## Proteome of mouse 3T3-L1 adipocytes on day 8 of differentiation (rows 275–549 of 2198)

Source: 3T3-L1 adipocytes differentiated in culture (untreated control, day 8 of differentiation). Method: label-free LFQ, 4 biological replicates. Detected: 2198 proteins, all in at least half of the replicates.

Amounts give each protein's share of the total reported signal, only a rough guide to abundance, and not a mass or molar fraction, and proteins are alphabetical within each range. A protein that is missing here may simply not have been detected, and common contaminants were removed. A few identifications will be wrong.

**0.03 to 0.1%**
3-ketoacyl-CoA thiolase A, peroxisomal (Acaa1a); Complex I assembly factor ACAD9, mitochondrial (Acad9); Short-chain specific acyl-CoA dehydrogenase, mitochondrial (Acads); Acetyl-CoA acetyltransferase, cytosolic (Acat2); ATP-citrate synthase (Acly); Cytoplasmic aconitate hydratase (Aco1); Alpha-actinin-1 (Actn1); Alpha-actinin-4 (Actn4); Actin-related protein 2 (Actr2); Actin-related protein 3 (Actr3); Alcohol dehydrogenase class-3 (Adh5); ATPase family gene 2 protein homolog A (Afg2a/Katnal2); Adenosylhomocysteinase (Ahcy); Apoptosis-inducing factor 1, mitochondrial (Aifm1); Adenylate kinase 2, mitochondrial (Ak2); Aldo-keto reductase family 1 member A1 (Akr1a1); Aldose reductase-related protein 2 (Akr1b8); Delta-aminolevulinic acid dehydratase (Alad); Delta-1-pyrroline-5-carboxylate synthase (Aldh18a1); Acidic leucine-rich nuclear phosphoprotein 32 family member B (Anp32b); Annexin A4 (Anxa4); Annexin A8 (Anxa8); Adipocyte plasma membrane-associated protein (Apmap); Rho GDP-dissociation inhibitor 2 (Arhgdib).
Actin-related protein 2/3 complex subunit 1B (Arpc1b); Arylsulfatase A (Arsa); Asparagine synthetase [glutamine-hydrolyzing] (Asns); Copper transport protein ATOX1 (Atox1); Sarcoplasmic/endoplasmic reticulum calcium ATPase 2 (Atp2a2); ATP synthase F(0) complex subunit g, mitochondrial (Atp5mg); ATP synthase F(0) complex subunit k, mitochondrial (Atp5mk); ATP synthase peripheral stalk subunit F6, mitochondrial (Atp5pf); V-type proton ATPase 116 kDa subunit a 1 (Atp6v0a1); V-type proton ATPase catalytic subunit A (Atp6v1a); V-type proton ATPase subunit B, brain isoform (Atp6v1b2); Beta-2-microglobulin (B2m); Barrier-to-autointegration factor (Banf1); Brain acid soluble protein 1 (Basp1); B-cell receptor-associated protein 31 (Bcap31); Flavin reductase (NADPH) (Blvrb); Complement component 1 Q subcomponent-binding protein, mitochondrial (C1qbp); Multifunctional protein CAD (Cad); Caldesmon 1 (Cald1); Cullin-associated NEDD8-dissociated protein 1 (Cand1); Adenylyl cyclase-associated protein 1 (Cap1); Calpain-2 catalytic subunit (Capn2); Calpain small subunit 1 (Capns1); F-actin-capping protein subunit alpha-2 (Capza2).
F-actin-capping protein subunit beta (Capzb); Cysteine--tRNA ligase, cytoplasmic (Cars1); Calpastatin (Cast); Catalase (Cat); Caveolin-2 (Cav2); Caveolae-associated protein 2 (Cavin2); Carbonyl reductase [NADPH] 1 (Cbr1); Carbonyl reductase [NADPH] 2 (Cbr2); Carbonyl reductase [NADPH] 3 (Cbr3); T-complex protein 1 subunit delta (Cct4); T-complex protein 1 subunit epsilon (Cct5); T-complex protein 1 subunit zeta (Cct6a); T-complex protein 1 subunit theta (Cct8); CD81 antigen (Cd81); Carboxylesterase 1D (Ces1d); MICOS complex subunit Mic19 (Chchd3); Calcineurin B homologous protein 1 (Chp1); CDGSH iron-sulfur domain-containing protein 1 (Cisd1); Cytoskeleton-associated protein 4 (Ckap4); Chloride intracellular channel protein 1 (Clic1); Clathrin heavy chain 1 (Cltc); Cytosolic non-specific dipeptidase (Cndp2); Calponin-3 (Cnn3); Collagen alpha-2(I) chain (Col1a2).
Collagen alpha-1(VI) chain (Col6a1); Collagen alpha-2(VI) chain (Col6a2); Collagen alpha-3(VI) chain (Col6a3); Coronin-1B (Coro1b); Cytochrome c oxidase copper chaperone (Cox17); Cytochrome c oxidase subunit 6C (Cox6c); Cytochrome c oxidase subunit 7A2, mitochondrial (Cox7a2); Carnitine O-acetyltransferase (Crat); Lysosomal protective protein (Ctsa); Cathepsin Z (Ctsz); Cytochrome c1, heme protein, mitochondrial (Cyc1); DAZ-associated protein 1 (Dazap1); Probable ATP-dependent RNA helicase DDX5 (Ddx5); Diacylglycerol O-acyltransferase 1 (Dgat1); Dihydrolipoyllysine-residue acetyltransferase component of pyruvate dehydrogenase complex, mitochondrial (Dlat); Dipeptidyl peptidase 2 (Dpp7); Dihydropyrimidinase-related protein 2 (Dpysl2); Destrin (Dstn); Enoyl-CoA delta isomerase 1, mitochondrial (Eci1); Eukaryotic translation initiation factor 2 subunit 1 (Eif2s1); Eukaryotic translation initiation factor 2 subunit 3, X-linked (Eif2s3x/Eif2s3y); Epoxide hydrolase 1 (Ephx1); Bifunctional glutamate/proline--tRNA ligase (Eprs1); Enhancer of rudimentary homolog (Erh).
ERO1-like protein alpha (Ero1a); S-formylglutathione hydrolase (Esd); Electron transfer flavoprotein-ubiquinone oxidoreductase, mitochondrial (Etfdh); Exocyst complex component 6B (Exoc6b); Fumarylacetoacetase (Fah); Mitochondrial fission 1 protein (Fis1); Peptidyl-prolyl cis-trans isomerase FKBP9 (Fkbp9); Fibronectin (Fn1); Fascin (Fscn1); Far upstream element-binding protein 1 (Fubp1); RNA-binding protein FUS (Fus); Lysosomal alpha-glucosidase (Gaa); Glycine--tRNA ligase (Gars1); Glutamine amidotransferase-like class 1 domain-containing protein 3, mitochondrial (Gatd3); Rab GDP dissociation inhibitor beta (Gdi2); Glutamine synthetase (Glul); Guanine nucleotide-binding protein G(i) subunit alpha-2 (Gnai2); Guanine nucleotide-binding protein G(I)/G(S)/G(T) subunit beta-1 (Gnb1); Guanine nucleotide-binding protein G(I)/G(S)/G(T) subunit beta-2 (Gnb2); Guanine nucleotide-binding protein G(I)/G(S)/G(O) subunit gamma-12 (Gng12); Glycerol-3-phosphate dehydrogenase, mitochondrial (Gpd2); Glucose-6-phosphate isomerase (Gpi); Alanine aminotransferase 1 (Gpt); Glutathione S-transferase Mu 2 (Gstm2).
Maleylacetoacetate isomerase (Gstz1); Beta-glucuronidase (Gusb); Hydroxyacyl-coenzyme A dehydrogenase, mitochondrial (Hadh); 3-hydroxyisobutyryl-CoA hydrolase, mitochondrial (Hibch); Adenosine 5'-monophosphoramidase HINT1 (Hint1); Heterogeneous nuclear ribonucleoprotein A1 (Hnrnpa1); Heterogeneous nuclear ribonucleoproteins C1/C2 (Hnrnpc); Heterogeneous nuclear ribonucleoprotein F (Hnrnpf); Heterogeneous nuclear ribonucleoprotein L (Hnrnpl); Heterogeneous nuclear ribonucleoprotein M (Hnrnpm); Very-long-chain 3-oxoacyl-CoA reductase (Hsd17b12); Peroxisomal multifunctional enzyme type 2 (Hsd17b4); Heat shock protein HSP 90-alpha (Hsp90aa1); Heat shock 70 kDa protein 4 (Hspa4); Isocitrate dehydrogenase (Idh3b); Isocitrate dehydrogenase [NAD] subunit gamma 1, mitochondrial (Idh3g); Gamma-interferon-inducible lysosomal thiol reductase (Ifi30); Alpha-ketoglutarate dehydrogenase component 4 (Kgd4); Importin subunit beta-1 (Kpnb1); LIM and SH3 domain protein 1 (Lasp1); Vesicular integral-membrane protein VIP36 (Lman2); Lon protease homolog, mitochondrial (Lonp1); Latexin (Lxn); Methylmalonyl-CoA mutase, mitochondrial (Mmut).
3-mercaptopyruvate sulfurtransferase (Mpst); Large ribosomal subunit protein bL12m (Mrpl12); Moesin (Msn); Mitochondrial amidoxime reducing component 2 (Mtarc2); Mitochondrial carrier homolog 2 (Mtch2); Myotrophin (Mtpn); Myosin light chain 1/3, skeletal muscle isoform (Myl1/Myl3); Unconventional myosin-Ic (Myo1c); Nascent polypeptide-associated complex subunit alpha, muscle-specific form (Naca); Nicotinamide phosphoribosyltransferase (Nampt); Nucleolin (Ncl); Cytochrome c oxidase subunit NDUFA4 (Ndufa4); Acyl carrier protein, mitochondrial (Ndufab1); NADH dehydrogenase [ubiquinone] 1 beta subcomplex subunit 10 (Ndufb10); NADH-ubiquinone oxidoreductase 75 kDa subunit, mitochondrial (Ndufs1); E3 ubiquitin-protein ligase NEDD4 (Nedd4); 2-oxoglutarate dehydrogenase complex component E1 (Ogdh); Prolyl 4-hydroxylase subunit alpha-1 (P4ha1); Proliferation-associated protein 2G4 (Pa2g4); Polyadenylate-binding protein 1 (Pabpc1); ATP-dependent 6-phosphofructokinase, liver type (Pfkl); Lysosomal phospholipase A and acyltransferase (Pla2g15); Putative phospholipase B-like 2 (Plbd2); Plectin (Plec).
Perilipin-4 (Plin4); Purine nucleoside phosphorylase (Pnp); Inorganic pyrophosphatase (Ppa1); Peptidyl-prolyl cis-trans isomerase C (Ppic); Serine/threonine-protein phosphatase 2A 65 kDa regulatory subunit A alpha isoform (Ppp2r1a); Palmitoyl-protein thioesterase 1 (Ppt1); Peroxiredoxin-5, mitochondrial (Prdx5); Peroxiredoxin-like 2A (Prxl2a); Phosphoserine aminotransferase (Psat1); Proteasome subunit alpha type-1 (Psma1); Proteasome subunit alpha type-3 (Psma3); Proteasome subunit alpha type-6 (Psma6); Proteasome subunit alpha type-7 (Psma7/Psma8); Proteasome subunit beta type-1 (Psmb1); Proteasome subunit beta type-4 (Psmb4); Proteasome subunit beta type-5 (Psmb5); Proteasome subunit beta type-6 (Psmb6); 26S proteasome non-ATPase regulatory subunit 2 (Psmd2); Polypyrimidine tract-binding protein 1 (Ptbp1); Prostaglandin E synthase 3 (Ptges3); Pituitary tumor-transforming gene 1 protein-interacting protein (Pttg1ip); Glycogen phosphorylase, brain form (Pygb); Ras-related protein Rab-11B (Rab11b); Ras-related protein Rab-14 (Rab14).
Ras-related protein Rab-1A (Rab1a); Ras-related protein Rab-5C (Rab5c); Ras-related protein Rab-7a (Rab7a); Ran-specific GTPase-activating protein (Ranbp1); RNA binding motif protein, X-linked-like-1 (Rbmxl1/Rbmx); Receptor expression-enhancing protein 5 (Reep5); Transforming protein RhoA (Rhoa); Ribonuclease inhibitor (Rnh1); Large ribosomal subunit protein uL16 (Rpl10/Rpl10l); Large ribosomal subunit protein uL1 (Rpl10a); Large ribosomal subunit protein eL20 (Rpl18a); Large ribosomal subunit protein eL21 (Rpl21); Large ribosomal subunit protein uL24 (Rpl26); Large ribosomal subunit protein eL27 (Rpl27); Large ribosomal subunit protein uL3 (Rpl3); Large ribosomal subunit protein eL32 (Rpl32); Large ribosomal subunit protein eL34 (Rpl34); Large ribosomal subunit protein eL33 (Rpl35a); Large ribosomal subunit protein eL36 (Rpl36); Large ribosomal subunit protein uL18 (Rpl5); Large ribosomal subunit protein uL6 (Rpl9); Dolichyl-diphosphooligosaccharide--protein glycosyltransferase subunit 1 (Rpn1); Dolichyl-diphosphooligosaccharide--protein glycosyltransferase subunit 2 (Rpn2); Small ribosomal subunit protein eS12 (Rps12).
Small ribosomal subunit protein uS15 (Rps13); Small ribosomal subunit protein uS19 (Rps15); Small ribosomal subunit protein uS8 (Rps15a); Small ribosomal subunit protein uS9 (Rps16); Small ribosomal subunit protein eS17 (Rps17); Small ribosomal subunit protein eS21 (Rps21); Small ribosomal subunit protein uS12 (Rps23); Small ribosomal subunit protein uS7 (Rps5); Small ribosomal subunit protein eS7 (Rps7); Small ribosomal subunit protein uS4 (Rps9); Ribosome-binding protein 1 (Rrbp1); Reticulon-4 (Rtn4); Serine--tRNA ligase, cytoplasmic (Sars1); Sterol carrier protein 2 (Scp2); Retinoid-inducible serine carboxypeptidase (Scpep1); Succinate dehydrogenase [ubiquinone] iron-sulfur subunit, mitochondrial (Sdhb); Septin-11 (Septin11); Septin-2 (Septin2); Septin-7 (Septin7); Serpin B6 (Serpinb6); Protein SET (Set); Splicing factor, proline- and glutamine-rich (Sfpq); Sideroflexin-1 (Sfxn1); Adapter Sh3bgrl (Sh3bgrl).
Serine hydroxymethyltransferase, mitochondrial (Shmt2); Mitochondrial dicarboxylate carrier (Slc25a10); Spectrin alpha chain, non-erythrocytic 1 (Sptan1); Spectrin beta chain, non-erythrocytic 1 (Sptbn1); Serine/arginine-rich splicing factor 1 (Srsf1); Serine/arginine-rich splicing factor 2 (Srsf2); Serine/arginine-rich splicing factor 5 (Srsf5); Serine/arginine-rich splicing factor 7 (Srsf7); Stress-induced-phosphoprotein 1 (Stip1); Succinate--CoA ligase [ADP-forming] subunit beta, mitochondrial (Sucla2); Succinate--CoA ligase [GDP-forming] subunit beta, mitochondrial (Suclg2); Heterogeneous nuclear ribonucleoprotein Q (Syncrip); Transgelin-2 (Tagln2); Thyroid hormone-inducible hepatic protein (Thrsp); Thy-1 membrane glycoprotein (Thy1); Mitochondrial import inner membrane translocase subunit Tim13 (Timm13); Transmembrane emp24 domain-containing protein 10 (Tmed10); Transmembrane emp24 domain-containing protein 9 (Tmed9); Mitochondrial import receptor subunit TOM22 homolog (Tomm22); Tropomyosin alpha-3 chain (Tpm3); Tropomyosin alpha-4 chain (Tpm4); Translationally-controlled tumor protein (Tpt1); Heat shock protein 75 kDa, mitochondrial (Trap1); Transcription intermediary factor 1-beta (Trim28).
Thiosulfate sulfurtransferase (Tst); Thioredoxin domain-containing protein 5 (Txndc5); Ubiquitin-conjugating enzyme E2 L3 (Ube2l3); Ubiquitin-conjugating enzyme E2 N (Ube2n); Ubiquitin carboxyl-terminal hydrolase 5 (Usp5); Vesicle-associated membrane protein-associated protein B (Vapb); Vinculin (Vcl); Non-selective voltage-gated ion channel VDAC3 (Vdac3); Vacuolar protein sorting-associated protein 35 (Vps35); WD repeat-containing protein 1 (Wdr1); Y-box-binding protein 1 (Ybx1).